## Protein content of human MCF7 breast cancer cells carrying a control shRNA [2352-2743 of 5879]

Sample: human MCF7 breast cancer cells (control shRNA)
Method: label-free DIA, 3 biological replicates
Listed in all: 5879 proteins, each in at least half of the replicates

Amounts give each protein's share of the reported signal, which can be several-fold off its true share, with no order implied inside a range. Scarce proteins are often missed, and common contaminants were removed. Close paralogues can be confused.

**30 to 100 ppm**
ACACA [Q13085]; ACAD11 [Q709F0]; ACAD8 [Q9UKU7]; ACBD5 [Q5T8D3]; ACOX1 [Q15067]; ACSS3 [Q9H6R3]; ACTR6 [Q9GZN1]; ADH5 [P11766]; ADPRS [Q9NX46]; ADRM1 [Q16186]; AGR3 [Q8TD06]; AGRN [O00468].
AIDA [Q96BJ3]; AIF1L [Q9BQI0]; AKT1S1 [Q96B36]; ALDOC [P09972]; ANKRD11 [Q6UB99]; ANKRD50 [Q9ULJ7]; ANP32E [Q9BTT0]; AP1G1 [O43747]; APLP2 [Q06481]; APP [P05067]; ARID2 [Q68CP9]; ARID3A [Q99856].
ARK2N [Q96B23]; ARMC8 [Q8IUR7]; ARMCX3 [Q9UH62]; ASS1 [P00966]; ATAD2 [Q6PL18]; ATP6V0A1 [Q93050]; ATP6V1B2 [P21281]; ATP6V1C1 [P21283]; ATP6V1D [Q9Y5K8]; BCL2L1 [Q07817]; BPHL [Q86WA6]; BPNT2 [Q9NX62].
BRD4 [O60885]; BRPF1 [P55201]; CA12 [O43570]; CA2 [P00918]; CAAP1 [Q9H8G2]; CADM1 [Q9BY67]; CAPN2 [P17655]; CARM1 [Q86X55]; CARS1 [P49589]; CCDC137 [Q6PK04]; CCDC88C [Q9P219]; CCNY [Q8ND76].
CD320 [Q9NPF0]; CD55 [P08174]; CD9 [P21926]; CDC40 [O60508]; CDC42BPB [Q9Y5S2]; CDC42BPG [Q6DT37]; CDK12 [Q9NYV4]; CDKN2AIP [Q9NXV6]; CDKN2AIPNL [Q96HQ2]; CENPC [Q03188]; CHAMP1 [Q96JM3]; CHCHD1 [Q96BP2].
CHD2 [O14647]; CHD3 [Q12873]; CHMP1B [Q7LBR1]; CISD2 [Q8N5K1]; CKAP5 [Q14008]; CKS2 [P33552]; CLMN [Q96JQ2]; CLN6 [Q9NWW5]; CNOT9 [Q92600]; COPS4 [Q9BT78]; COPS8 [Q99627]; COX19 [Q49B96].
COX7B [P24311]; CPD [O75976]; CPSF1 [Q10570]; CSNK1G3 [Q9Y6M4]; CSTF3 [Q12996]; CTPS2 [Q9NRF8]; CUL1 [Q13616]; DAAM1 [Q9Y4D1]; DARS2 [Q6PI48]; DCAF7 [P61962]; DCDC2 [Q9UHG0]; DCTN5 [Q9BTE1].
DDR1 [Q08345]; DDRGK1 [Q96HY6]; DDX31 [Q9H8H2]; DDX52 [Q9Y2R4]; DHTKD1 [Q96HY7]; DHX8 [Q14562]; DNAH17 [Q9UFH2]; DNAJA2 [O60884]; DNAJC21 [Q5F1R6]; DNM1L [O00429]; DNMT3A [Q9Y6K1]; DNTTIP1 [Q9H147].
DPP7 [Q9UHL4]; DRAP1 [Q14919]; DRG2 [P55039]; DTNA [Q9Y4J8]; DUSP11 [O75319]; EARS2 [Q5JPH6]; EHBP1L1 [Q8N3D4]; EHD4 [Q9H223]; EHMT1 [Q9H9B1]; EHMT2 [Q96KQ7]; EIF2AK2 [P19525]; EIF3M [Q7L2H7].
EIF4E2 [O60573]; EMG1 [Q92979]; ENDOD1 [O94919]; EPHB4 [P54760]; EPS8L1 [Q8TE68]; ERBB2 [P04626]; EXOC7 [Q9UPT5]; EXOSC4 [Q9NPD3]; FAM210A [Q96ND0]; FAM3A [P98173]; FAM3C [Q92520]; FBP2 [O00757].
FIS1 [Q9Y3D6]; FKBP1A [P62942]; FLII [Q13045]; FLOT2 [Q14254]; FOXK2 [Q01167]; FTL [P02792]; GAK [O14976]; GALE [Q14376]; GALNT3 [Q14435]; GART [P22102]; GCA [P28676]; GDE1 [Q9NZC3].
GFER [P55789]; GFPT1 [Q06210]; GGCT [O75223]; GINS3 [Q9BRX5]; GIT1 [Q9Y2X7]; GMDS [O60547]; GMEB1 [Q9Y692]; GNA11 [P29992]; GOLGA3 [Q08378]; GOLPH3 [Q9H4A6]; GPAA1 [O43292]; GPATCH8 [Q9UKJ3].
GSK3B [P49841]; GTF3C4 [Q9UKN8]; HGH1 [Q9BTY7]; HIF1AN [Q9NWT6]; HLA-A [P04439]; HRAS [P01112]; HS1BP3 [Q53T59]; IGFN1 [Q86VF2]; ILK [Q13418]; INPP4B [O15327]; IPO4 [Q8TEX9]; IPO7 [O95373].
IRF2BP1 [Q8IU81]; ITCH [Q96J02]; ITGB5 [P18084]; ITPA [Q9BY32]; ITSN2 [Q9NZM3]; JMJD6 [Q6NYC1]; JUNB [P17275]; KCTD5 [Q9NXV2]; KDM2A [Q9Y2K7]; KIAA0319L [Q8IZA0]; KLC2 [Q9H0B6]; KPNA3 [O00505].
LAMC1 [P11047]; LARP7 [Q4G0J3]; LCP1 [P13796]; LGALS3BP [Q08380]; LGMN [Q99538]; LOC102724159 [A0A0B4J2E5]; LRATD2 [Q96KN1]; LRCH4 [O75427]; LSM12 [Q3MHD2]; LYPLA2 [O95372]; MAN2B1 [O00754]; MAP7D3 [Q8IWC1].
MAPK1 [P28482]; MAPRE1 [Q15691]; MCAT [Q8IVS2]; MCEE [Q96PE7]; MGMT [P16455]; MICA [Q29983]; MIDEAS [Q6PJG2]; MIPEP [Q99797]; MMGT1 [Q8N4V1]; MPHOSPH8 [Q99549]; MRPL14 [Q6P1L8]; MRPL57 [Q9BQC6].
MRPS10 [P82664]; MRPS27 [Q92552]; MTREX [P42285]; MYO18A [Q92614]; NAA15 [Q9BXJ9]; NAA35 [Q5VZE5]; NAA50 [Q9GZZ1]; NCBP1 [Q09161]; NCSTN [Q92542]; NDUFA13 [Q9P0J0]; NDUFAF3 [Q9BU61]; NEDD8 [Q15843].
NEMP1 [O14524]; NEU1 [Q99519]; NME3 [Q13232]; NOTCH2 [Q04721]; NPDC1 [Q9NQX5]; NPEPPS [P55786]; NPNT [Q6UXI9]; NUBPL [Q8TB37]; NUCB2 [P80303]; NUDCD2 [Q8WVJ2]; NUDT4 [Q9NZJ9]; NUDT5 [Q9UKK9].
NUDT8 [Q8WV74]; NUDT9 [Q9BW91]; NUP205 [Q92621]; NUP214 [P35658]; NUP58 [Q9BVL2]; OGA [O60502]; OGT [O15294]; ORC5 [O43913]; OTUB1 [Q96FW1]; PAFAH1B2 [P68402]; PAK1IP1 [Q9NWT1]; PALS2 [Q9NZW5].
PCCA [P05165]; PDCD2L [Q9BRP1]; PDPR [Q8NCN5]; PDS5A [Q29RF7]; PELO [Q9BRX2]; PFDN4 [Q9NQP4]; PFDN5 [Q99471]; PFKM [P08237]; PHC3 [Q8NDX5]; PHLDA2 [Q53GA4]; PIN1 [Q13526]; PIP4K2A [P48426].
PKP2 [Q99959]; PLCG1 [P19174]; PLCH1 [Q4KWH8]; PLEKHA7 [Q6IQ23]; PLOD2 [O00469]; PLP2 [Q04941]; PNKP [Q96T60]; PNPO [Q9NVS9]; POFUT1 [Q9H488]; POGZ [Q7Z3K3]; POLE3 [Q9NRF9]; POLR2F [P61218].
POLR3E [Q9NVU0]; POLR3K [Q9Y2Y1]; POM121C [A8CG34]; POMT1 [Q9Y6A1]; POP4 [O95707]; PPFIA1 [Q13136]; PPIL2 [Q13356]; PPM1A [P35813]; PRC1 [O43663]; PRKAR2A [P13861]; PRKCI [P41743]; PRR11 [Q96HE9].
PRRC2C [Q9Y520]; PRRT3 [Q5FWE3]; PRXL2A [Q9BRX8]; PSMB4 [P28070]; PSMD10 [O75832]; PSMD14 [O00487]; PTBP3 [O95758]; PTGR2 [Q8N8N7]; PTP4A1 [Q93096]; PTPN2 [P17706]; PTPRK [Q15262]; QSOX2 [Q6ZRP7].
RAB3GAP1 [Q15042]; RAB5B [P61020]; RBM26 [Q5T8P6]; RBMXL1 [Q96E39]; REEP3 [Q6NUK4]; RFC2 [P35250]; RFC5 [P40937]; RHPN2 [Q8IUC4]; RNF149 [Q8NC42]; RPF2 [Q9H7B2]; RPS6KA3 [P51812]; RSBN1 [Q5VWQ0].
RTF1 [Q92541]; SC5D [O75845]; SCAF11 [Q99590]; SEPHS1 [P49903]; SEPTIN8 [Q92599]; SETD7 [Q8WTS6]; SFSWAP [Q12872]; SHMT1 [P34896]; SHTN1 [A0MZ66]; SIGIRR [Q6IA17]; SIL1 [Q9H173]; SIRT2 [Q8IXJ6].
SLBP [Q14493]; SLC39A10 [Q9ULF5]; SLC44A2 [Q8IWA5]; SLC4A2 [P04920]; SLC5A6 [Q9Y289]; SLK [Q9H2G2]; SMAP [O00193]; SMARCC1 [Q92922]; SMARCD2 [Q92925]; SMC2 [O95347]; SMNDC1 [O75940]; SMS [P52788].
SMYD3 [Q9H7B4]; SNAP29 [O95721]; SNRNP40 [Q96DI7]; SNX6 [Q9UNH7]; SOD2 [P04179]; SORT1 [Q99523]; SPAG9 [O60271]; SPECC1 [Q5M775]; SPNS1 [Q9H2V7]; SPOUT1 [Q5T280]; SREK1 [Q8WXA9]; SRPK2 [P78362].
SRRM1 [Q8IYB3]; STK39 [Q9UEW8]; STRN [O43815]; STRN3 [Q13033]; STX6 [O43752]; STX8 [Q9UNK0]; SVIL [O95425]; SYNJ2BP [P57105]; TAF10 [Q12962]; TAF4 [O00268]; TAF9 [Q16594]; TAOK2 [Q9UL54].
TAOK3 [Q9H2K8]; TAX1BP1 [Q86VP1]; TBC1D30 [Q9Y2I9]; TBX2 [Q13207]; TC2N [Q8N9U0]; THUMPD1 [Q9NXG2]; THUMPD3 [Q9BV44]; TIMP1 [P01033]; TM9SF4 [Q92544]; TMEM120A [Q9BXJ8]; TMEM205 [Q6UW68]; TMEM223 [A0PJW6].
TMEM63B [Q5T3F8]; TMEM9 [Q9P0T7]; TNPO3 [Q9Y5L0]; TOMM22 [Q9NS69]; TPD52 [P55327]; TRIM56 [Q9BRZ2]; TRIR [Q9BQ61]; TRMT1 [Q9NXH9]; TRMT6 [Q9UJA5]; TRNT1 [Q96Q11]; TRPM4 [Q8TD43]; TSC22D2 [O75157].
TSG101 [Q99816]; TSSC4 [Q9Y5U2]; TTC9C [Q8N5M4]; TWF1 [Q12792]; UBA52 [P62987]; UBAP2L [Q14157]; UBE2A [P49459]; UBE2C [O00762]; UBE2L3 [P68036]; UBLCP1 [Q8WVY7]; UCHL5 [Q9Y5K5]; UFM1 [P61960].
UNC13D [Q70J99]; UPF2 [Q9HAU5]; UTP20 [O75691]; VPS33A [Q96AX1]; VPS35 [Q96QK1]; VTI1B [Q9UEU0]; WDR12 [Q9GZL7]; WDR74 [Q6RFH5]; WDR77 [Q9BQA1]; WDR82 [Q6UXN9]; WDR83 [Q9BRX9]; WTAP [Q15007].
YRDC [Q86U90]; ZBTB10 [Q96DT7]; ZMYM3 [Q14202]; ZNF148 [Q9UQR1]; ZNF217 [O75362]; ZNF24 [P17028]; ZNF385A [Q96PM9]; ZNF579 [Q8NAF0].